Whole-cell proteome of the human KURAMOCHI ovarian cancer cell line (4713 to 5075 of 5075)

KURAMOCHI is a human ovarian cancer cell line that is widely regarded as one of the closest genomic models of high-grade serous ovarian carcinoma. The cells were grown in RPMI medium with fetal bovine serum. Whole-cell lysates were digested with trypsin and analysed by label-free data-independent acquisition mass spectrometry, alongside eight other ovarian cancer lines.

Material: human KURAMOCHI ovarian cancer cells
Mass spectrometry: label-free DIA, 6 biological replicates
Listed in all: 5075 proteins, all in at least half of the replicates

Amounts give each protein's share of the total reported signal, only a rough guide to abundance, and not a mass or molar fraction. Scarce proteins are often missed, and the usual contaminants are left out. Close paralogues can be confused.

gene	description	share (ppm)
HDGFL3	Hepatoma-derived growth factor-related protein 3	5.6
PPIP5K2	Inositol hexakisphosphate and diphosphoinositol-pentakisphosphate kinase 2	5.6
SNX16	Sorting nexin-16	5.6
SLC25A19	Mitochondrial thiamine pyrophosphate carrier	5.6
POLR2I	DNA-directed RNA polymerase II subunit RPB9	5.5
KIAA1671	Uncharacterized protein KIAA1671	5.5
SNX8	Sorting nexin-8	5.5
RNF2	E3 ubiquitin-protein ligase RING2	5.5
PRXL2B	Prostamide/prostaglandin F synthase	5.5
TSPO	Translocator protein	5.5
SELENOO	Protein adenylyltransferase SelO, mitochondrial	5.5
RRP7A	Ribosomal RNA-processing protein 7 homolog A	5.5
CTIF	CBP80/20-dependent translation initiation factor	5.5
ALG2	Alpha-1,3/1,6-mannosyltransferase ALG2	5.4
MKRN2	E3 ubiquitin-protein ligase makorin-2	5.4
MTMR10	Myotubularin-related protein 10	5.4
LYSMD1	LysM and putative peptidoglycan-binding domain-containing protein 1	5.3
OBSL1	Obscurin-like protein 1	5.3
RHOF	Rho-related GTP-binding protein RhoF	5.3
MYO10	Unconventional myosin-X	5.3
KIAA1143	Uncharacterized protein KIAA1143	5.3
TSSC4	U5 small nuclear ribonucleoprotein TSSC4	5.2
DCAF16	DDB1- and CUL4-associated factor 16	5.2
LMBR1	Limb region 1 protein homolog	5.2
NOMO3/NOMO2	BOS complex subunit NOMO3	5.2
ZNFX1	NFX1-type zinc finger-containing protein 1	5.2
FBXL12	F-box/LRR-repeat protein 12	5.2
TRMT2A	tRNA (uracil-5-)-methyltransferase homolog A	5.2
CCDC88A	Girdin	5.2
AFG2B	ATPase family gene 2 protein homolog B	5.2
PRSS23	Serine protease 23	5.2
NLRX1	NLR family member X1	5.1
EXOC6B	Exocyst complex component 6B	5.1
EDC3	Enhancer of mRNA-decapping protein 3	5.1
NFIA	Nuclear factor 1 A-type	5.1
CHPF2	Chondroitin sulfate glucuronyltransferase	5.1
SFXN4	Sideroflexin-4	5.1
ANKZF1	tRNA endonuclease ANKZF1	5.1
PRKD3	Serine/threonine-protein kinase D3	5
AURKB	Aurora kinase B	5
UAP1L1	UDP-N-acetylhexosamine pyrophosphorylase-like protein 1	5
TTC17	Tetratricopeptide repeat protein 17	5
EXOC6	Exocyst complex component 6	5
SLU7	Pre-mRNA-splicing factor SLU7	5
ENPP1	Ectonucleotide pyrophosphatase/phosphodiesterase family member 1	5
ALG3	Dol-P-Man:Man(5)GlcNAc(2)-PP-Dol alpha-1,3-mannosyltransferase	5
SEPTIN6	Septin-6	4.9
KIF3B	Kinesin-like protein KIF3B	4.9
SYTL1	Synaptotagmin-like protein 1	4.9
PSMG4	Proteasome assembly chaperone 4	4.9
PIP4P1	Type 1 phosphatidylinositol 4,5-bisphosphate 4-phosphatase	4.9
POMGNT1	Protein O-linked-mannose beta-1,2-N-acetylglucosaminyltransferase 1	4.9
ERBIN	Erbin	4.9
NOM1	Nucleolar MIF4G domain-containing protein 1	4.9
WASHC4	WASH complex subunit 4	4.9
CCNH	Cyclin-H	4.9
PIK3R1	Phosphatidylinositol 3-kinase regulatory subunit alpha	4.8
KHNYN	Protein KHNYN	4.8
TMCC3	Transmembrane and coiled-coil domain protein 3	4.8
ATP11A	Phospholipid-transporting ATPase IH	4.8
MARS2	Methionine--tRNA ligase, mitochondrial	4.8
FPGT	Fucose-1-phosphate guanylyltransferase	4.8
ARNT	Aryl hydrocarbon receptor nuclear translocator	4.7
SFT2D2	Vesicle transport protein SFT2B	4.7
RFX1	MHC class II regulatory factor RFX1	4.7
BLOC1S3	Biogenesis of lysosome-related organelles complex 1 subunit 3	4.7
COMTD1	Catechol O-methyltransferase domain-containing protein 1	4.7
MPHOSPH10	U3 small nucleolar ribonucleoprotein protein MPP10	4.7
CHMP6	Charged multivesicular body protein 6	4.7
NUSAP1	Nucleolar and spindle-associated protein 1	4.7
NFXL1	NF-X1-type zinc finger protein NFXL1	4.7
LRRC1	Leucine-rich repeat-containing protein 1	4.7
CCDC80	Coiled-coil domain-containing protein 80	4.7
JUN	Transcription factor Jun	4.7
TRIM26	Tripartite motif-containing protein 26	4.7
RAB11FIP5	Rab11 family-interacting protein 5	4.6
TTC38	Tetratricopeptide repeat protein 38	4.6
RIF1	Telomere-associated protein RIF1	4.6
TBC1D2B	TBC1 domain family member 2B	4.6
BNIP3L	BCL2/adenovirus E1B 19 kDa protein-interacting protein 3-like	4.6
TIAM1	Rho guanine nucleotide exchange factor TIAM1	4.6
ERI1	3'-5' exoribonuclease 1	4.6
TAF6	Transcription initiation factor TFIID subunit 6	4.6
SFSWAP	Splicing factor, suppressor of white-apricot homolog	4.5
RBM5	RNA-binding protein 5	4.5
PLTP	Phospholipid transfer protein	4.5
SOWAHC	Ankyrin repeat domain-containing protein SOWAHC	4.5
CPA4	Carboxypeptidase A4	4.5
FN3K	Fructosamine-3-kinase	4.5
CD276	CD276 antigen	4.5
STXBP4	Syntaxin-binding protein 4	4.5
NMT2	Glycylpeptide N-tetradecanoyltransferase 2	4.5
CLDN1	Claudin-1	4.5
PTPN9	Tyrosine-protein phosphatase non-receptor type 9	4.4
DDX31	ATP-dependent DNA helicase DDX31	4.4
BAG4	BAG family molecular chaperone regulator 4	4.4
SDE2	Splicing regulator SDE2	4.4
AKAP1	A-kinase anchor protein 1, mitochondrial	4.4
NME6	Nucleoside diphosphate kinase 6	4.4
RETREG2	Reticulophagy regulator 2	4.4
SERPINF1	Pigment epithelium-derived factor	4.4
PSME3IP1	PSME3-interacting protein	4.4
HGD	Homogentisate 1,2-dioxygenase	4.4
MDK	Midkine	4.4
LIN28B	Protein lin-28 homolog B	4.4
DNAJB12	DnaJ homolog subfamily B member 12	4.4
C2orf49	Ashwin	4.3
CNOT4	CCR4-NOT transcription complex subunit 4	4.3
POM121	Nuclear envelope pore membrane protein POM 121	4.3
MORC3	MORC family CW-type zinc finger protein 3	4.3
TRAPPC9	Trafficking protein particle complex subunit 9	4.3
FOXO3	Forkhead box protein O3	4.3
APAF1	Apoptotic protease-activating factor 1	4.3
NGDN	Neuroguidin	4.2
PRKACB	cAMP-dependent protein kinase catalytic subunit beta	4.2
RBMX2	RNA-binding motif protein, X-linked 2	4.2
LCMT2	tRNA wybutosine-synthesizing protein 4	4.2
CLASRP	CLK4-associating serine/arginine rich protein	4.2
ORC2	Origin recognition complex subunit 2	4.2
CRLF3	Cytokine receptor-like factor 3	4.2
URGCP	Up-regulator of cell proliferation	4.2
RBM19	Probable RNA-binding protein 19	4.2
DYNC2LI1	Cytoplasmic dynein 2 light intermediate chain 1	4.1
ANO10	Anoctamin-10	4.1
EPHB4	Ephrin type-B receptor 4	4.1
UBE2E2	Ubiquitin-conjugating enzyme E2 E2	4.1
GRB7	Growth factor receptor-bound protein 7	4.1
OPHN1	Oligophrenin-1	4.1
RTKN	Rhotekin	4.1
PSRC1	Proline/serine-rich coiled-coil protein 1	4.1
PLEKHF1	Pleckstrin homology domain-containing family F member 1	4.1
TRMT11	tRNA (guanine(10)-N(2))-methyltransferase TRMT11	4
INTS2	Integrator complex subunit 2	4
HOXB6	Homeobox protein Hox-B6	4
SESN3	Sestrin-3	4
GDAP2	Ganglioside-induced differentiation-associated protein 2	4
TAF8	Transcription initiation factor TFIID subunit 8	4
C2orf69	Mitochondrial protein C2orf69	4
PRSS21	Testisin	4
URB1	Nucleolar pre-ribosomal-associated protein 1	4
C19orf47	Uncharacterized protein C19orf47	4
FAM117A	Protein FAM117A	4
CSNK1E	Casein kinase I isoform epsilon	4
LGMN	Legumain	3.9
HOMER3	Homer protein homolog 3	3.9
MARK3	MAP/microtubule affinity-regulating kinase 3	3.9
IKBKG	NF-kappa-B essential modulator	3.8
PPP1R21	Protein phosphatase 1 regulatory subunit 21	3.8
OGFOD3	2-oxoglutarate and iron-dependent oxygenase domain-containing protein 3	3.8
SLC38A2	Sodium-coupled neutral amino acid symporter 2	3.8
ZBTB8OS	Protein archease	3.8
TEX2	Testis-expressed protein 2	3.8
VAMP4	Vesicle-associated membrane protein 4	3.8
ZC3H13	Zinc finger CCCH domain-containing protein 13	3.8
TTC27	Tetratricopeptide repeat protein 27	3.8
YTHDC2	3'-5' RNA helicase YTHDC2	3.8
NKTR	NK-tumor recognition protein	3.7
CIC	Protein capicua homolog	3.7
MICU2	Calcium uptake protein 2, mitochondrial	3.7
TTC5	Tetratricopeptide repeat protein 5	3.7
MICOS13	MICOS complex subunit MIC13	3.7
NSMCE3	Non-structural maintenance of chromosomes element 3 homolog	3.6
VPS33B	Vacuolar protein sorting-associated protein 33B	3.6
USP16	Ubiquitin carboxyl-terminal hydrolase 16	3.6
PHYHD1	Phytanoyl-CoA dioxygenase domain-containing protein 1	3.6
PPP1R12C	Protein phosphatase 1 regulatory subunit 12C	3.6
CCDC9B	Coiled-coil domain-containing protein 9B	3.6
CWC27	Spliceosome-associated protein CWC27 homolog	3.6
SUFU	Suppressor of fused homolog	3.6
GK2	Glycerol kinase 2	3.6
LPCAT4	Lysophospholipid acyltransferase LPCAT4	3.6
EPHB3/EPHB4	Ephrin type-B receptor 3	3.6
NABP2	SOSS complex subunit B1	3.6
STX18	Syntaxin-18	3.6
MRC2	C-type mannose receptor 2	3.5
THOC7	THO complex subunit 7	3.5
SMG7	Nonsense-mediated mRNA decay factor SMG7	3.5
PPAN	Suppressor of SWI4 1 homolog	3.5
WRAP53	Telomerase Cajal body protein 1	3.4
MED12	Mediator of RNA polymerase II transcription subunit 12	3.4
TRPC4AP	Short transient receptor potential channel 4-associated protein	3.4
GPAT4	Glycerol-3-phosphate acyltransferase 4	3.4
CAPN5	Calpain-5	3.4
MAU2	MAU2 chromatid cohesion factor homolog	3.4
NCOR1	Nuclear receptor corepressor 1	3.4
CDC42EP3	Cdc42 effector protein 3	3.4
LAMA2	Laminin subunit alpha-2	3.4
SCO2	Protein SCO2 homolog, mitochondrial	3.3
SPAST	Spastin	3.3
SLC25A17	Peroxisomal membrane protein PMP34	3.3
DENND10	DENN domain-containing protein 10	3.3
GTF2E2	Transcription initiation factor IIE subunit beta	3.3
TAF5	Transcription initiation factor TFIID subunit 5	3.3
CISD1	CDGSH iron-sulfur domain-containing protein 1	3.3
KIF13A	Kinesin-like protein KIF13A	3.3
DTL	Denticleless protein homolog	3.2
Mgu	Uroporphyrinogen-III synthase	3.2
ACTR5	Actin-related protein 5	3.2
MED27	Mediator of RNA polymerase II transcription subunit 27	3.2
KLHL13	Kelch-like protein 13	3.2
NFATC2IP	NFATC2-interacting protein	3.2
CHAF1A	Chromatin assembly factor 1 subunit A	3.2
GNB1L	Guanine nucleotide-binding protein subunit beta-like protein 1	3.2
CHAF1B	Chromatin assembly factor 1 subunit B	3.2
RGS10	Regulator of G-protein signaling 10	3.2
MASTL	Serine/threonine-protein kinase greatwall	3.2
NDE1	Nuclear distribution protein nudE homolog 1	3.2
NOL8	Nucleolar protein 8	3.2
NDUFA6	NADH dehydrogenase [ubiquinone] 1 alpha subcomplex subunit 6	3.2
FBXL8	F-box/LRR-repeat protein 8	3.2
TSC1	Hamartin	3.1
CBX4	E3 SUMO-protein ligase CBX4	3.1
PRKAG2	5'-AMP-activated protein kinase subunit gamma-2	3.1
CDH3	Cadherin-3	3.1
THEM4	Acyl-coenzyme A thioesterase THEM4	3.1
REPIN1	DNA-binding protein REPIN1	3.1
ZNF787	Zinc finger protein 787	3.1
BLK	Tyrosine-protein kinase Blk	3.1
AAR2	Protein AAR2 homolog	3.1
FAM177A1	Protein FAM177A1	3.1
NEDD4L	E3 ubiquitin-protein ligase NEDD4-like	3.1
POLR3E	DNA-directed RNA polymerase III subunit RPC5	3
PHF3	PHD finger protein 3	3
MRGBP	MRG/MORF4L-binding protein	3
SRFBP1	Serum response factor-binding protein 1	3
ABCD1	ATP-binding cassette sub-family D member 1	3
CDK5RAP1	Mitochondrial tRNA methylthiotransferase CDK5RAP1	3
GLRX	Glutaredoxin-1	2.9
AGPAT4	1-acyl-sn-glycerol-3-phosphate acyltransferase delta	2.9
MLLT11	Protein AF1q	2.9
CPM	Carboxypeptidase M	2.9
FADD	FAS-associated death domain protein	2.9
RGCC	Regulator of cell cycle RGCC	2.9
SH3BP1	SH3 domain-binding protein 1	2.9
AURKA	Aurora kinase A	2.9
SMARCAD1	SWI/SNF-related matrix-associated actin-dependent regulator of chromatin subfamily A containing DEAD/H box 1	2.9
IPO13	Importin-13	2.9
MOSPD2	Motile sperm domain-containing protein 2	2.9
TRMT61B	tRNA (adenine(58)-N(1))-methyltransferase, mitochondrial	2.8
UBR7	Putative E3 ubiquitin-protein ligase UBR7	2.8
HSPA12A	Heat shock 70 kDa protein 12A	2.8
PSEN1	Presenilin-1	2.8
RAB8B	Ras-related protein Rab-8B	2.7
DAB2IP	Disabled homolog 2-interacting protein	2.7
DHX40	Probable ATP-dependent RNA helicase DHX40	2.7
YRDC	Threonylcarbamoyl-AMP synthase	2.7
RSPRY1	RING finger and SPRY domain-containing protein 1	2.7
IGF1R	Insulin-like growth factor 1 receptor	2.7
LRRC20	Leucine-rich repeat-containing protein 20	2.7
STARD3NL	STARD3 N-terminal-like protein	2.7
VPS26C	Vacuolar protein sorting-associated protein 26C	2.7
SASH1	SAM and SH3 domain-containing protein 1	2.6
KLHL22	Kelch-like protein 22	2.6
ECT2	Protein ECT2	2.6
LTBP1	Latent-transforming growth factor beta-binding protein 1	2.6
EP400	E1A-binding protein p400	2.5
PTCD1	Pentatricopeptide repeat-containing protein 1, mitochondrial	2.5
GON7	EKC/KEOPS complex subunit GON7	2.5
SNIP1	Smad nuclear-interacting protein 1	2.5
HACE1	E3 ubiquitin-protein ligase HACE1	2.5
ARHGEF11	Rho guanine nucleotide exchange factor 11	2.5
BLTP3A	Bridge-like lipid transfer protein family member 3A	2.5
TERF2	Telomeric repeat-binding factor 2	2.5
ATF7IP	Activating transcription factor 7-interacting protein 1	2.4
PTTG1/PTTG2	Securin	2.4
CIZ1	Cip1-interacting zinc finger protein	2.4
PHF10	PHD finger protein 10	2.4
BSDC1	BSD domain-containing protein 1	2.4
TRIT1	tRNA dimethylallyltransferase	2.4
TNRC6B	Trinucleotide repeat-containing gene 6B protein	2.4
MSH3	DNA mismatch repair protein Msh3	2.3
KDELR2	ER lumen protein-retaining receptor 2	2.3
BICD1	Protein bicaudal D homolog 1	2.3
ZHX3	Zinc fingers and homeoboxes protein 3	2.3
TAMM41	Phosphatidate cytidylyltransferase, mitochondrial	2.2
SPP1	Osteopontin	2.2
INTS5	Integrator complex subunit 5	2.2
FAM83D	Protein FAM83D	2.2
MRPL30	Large ribosomal subunit protein uL30m	2.2
PHLDA3	Pleckstrin homology-like domain family A member 3	2.2
DDX19B	ATP-dependent RNA helicase DDX19B	2.1
HJURP	Holliday junction recognition protein	2.1
DAXX	Death domain-associated protein 6	2.1
CCZ1B/CCZ1	Vacuolar fusion protein CCZ1 homolog B	2.1
SMARCAL1	SWI/SNF-related matrix-associated actin-dependent regulator of chromatin subfamily A-like protein 1	2.1
RNF170	E3 ubiquitin-protein ligase RNF170	2
CGREF1	Cell growth regulator with EF hand domain protein 1	2
MPHOSPH8	M-phase phosphoprotein 8	2
FAM210B	Protein FAM210B, mitochondrial	2
CNOT11	CCR4-NOT transcription complex subunit 11	2
CDC20	Cell division cycle protein 20 homolog	2
OGDHL	2-oxoglutarate dehydrogenase-like, mitochondrial	1.9
UCKL1	Uridine-cytidine kinase-like 1	1.9
THADA	tRNA (32-2'-O)-methyltransferase regulator THADA	1.9
UBR2	E3 ubiquitin-protein ligase UBR2	1.9
MTMR1	Phosphatidylinositol-3-phosphate phosphatase MTMR1	1.9
KAT7	Histone acetyltransferase KAT7	1.8
FYN	Tyrosine-protein kinase Fyn	1.7
OCLN	Occludin	1.7
TMEM175	Endosomal/lysosomal proton channel TMEM175	1.7
ARHGAP21	Rho GTPase-activating protein 21	1.7
PAM	Peptidyl-glycine alpha-amidating monooxygenase	1.7
WDR41	WD repeat-containing protein 41	1.7
FILIP1L	Filamin A-interacting protein 1-like	1.7
GCFC2	Intron Large complex component GCFC2	1.7
WASH6P	WAS protein family homolog 6	1.7
LDAH	Lipid droplet-associated hydrolase	1.6
AJUBA	LIM domain-containing protein ajuba	1.6
TTF2	Transcription termination factor 2	1.6
DUS3L	tRNA-dihydrouridine(47) synthase [NAD(P)(+)]-like	1.6
GPRIN3	G protein-regulated inducer of neurite outgrowth 3	1.6
FIBP	Acidic fibroblast growth factor intracellular-binding protein	1.6
DCAF5	DDB1- and CUL4-associated factor 5	1.5
IMPACT	Protein IMPACT	1.5
UIMC1	BRCA1-A complex subunit RAP80	1.4
RAD51AP1	RAD51-associated protein 1	1.4
SAP18	Histone deacetylase complex subunit SAP18	1.4
FBXO30	F-box only protein 30	1.4
SPAG1	Sperm-associated antigen 1	1.4
USP34	Ubiquitin carboxyl-terminal hydrolase 34	1.3
ANKRD13A	Ankyrin repeat domain-containing protein 13A	1.3
ARID4B	AT-rich interactive domain-containing protein 4B	1.3
WWC1	Protein KIBRA	1.3
FOXO1	Forkhead box protein O1	1.3
ZNF22	Zinc finger protein 22	1.3
DFFB	DNA fragmentation factor subunit beta	1.3
TAPBPL	Tapasin-related protein	1.3
EPN3	Epsin-3	1.3
RSBN1	Lysine-specific demethylase 9	1.2
WDR89	WD repeat-containing protein 89	1.2
ZBTB21	Zinc finger and BTB domain-containing protein 21	1.2
MPLKIP	M-phase-specific PLK1-interacting protein	1.2
KIF15	Kinesin-like protein KIF15	1.2
COMMD2	COMM domain-containing protein 2	1.2
NUP42	Nucleoporin NUP42	1.2
PRKAB2	5'-AMP-activated protein kinase subunit beta-2	1.2
MELK	Maternal embryonic leucine zipper kinase	1.1
SLC38A10	Solute carrier family 38 member 10	1.1
PANK2	Pantothenate kinase 2, mitochondrial	1.1
KCMF1	E3 ubiquitin-protein ligase KCMF1	1.1
NDFIP1	NEDD4 family-interacting protein 1	1.1
CNST	Consortin	1.1
MTARC1	Mitochondrial amidoxime-reducing component 1	1.1
CDK12	Cyclin-dependent kinase 12	1.1
TOR4A	Torsin-4A	1.1
NRP2	Neuropilin-2	1.1
CCDC8	Coiled-coil domain-containing protein 8	1
ASF1B	Histone chaperone ASF1B	1
SAMD1	Sterile alpha motif domain-containing protein 1	1
HAUS2	HAUS augmin-like complex subunit 2	1
NXT2	NTF2-related export protein 2	0.97
HMGN3	High mobility group nucleosome-binding domain-containing protein 3	0.95
NAF1	H/ACA ribonucleoprotein complex non-core subunit NAF1	0.91
ADGRE5	Adhesion G protein-coupled receptor E5	0.91
TPCN1	Two pore channel protein 1	0.88
CHD7	Chromodomain-helicase-DNA-binding protein 7	0.85
PRPF39	Pre-mRNA-processing factor 39	0.82
CAV2	Caveolin-2	0.78
COMMD8	COMM domain-containing protein 8	0.73
HELZ	Probable helicase with zinc finger domain	0.64
SMAD3	Mothers against decapentaplegic homolog 3	0.62
LRCH2	Leucine-rich repeat and calponin homology domain-containing protein 2	0.62
TTC28	Tetratricopeptide repeat protein 28	0.53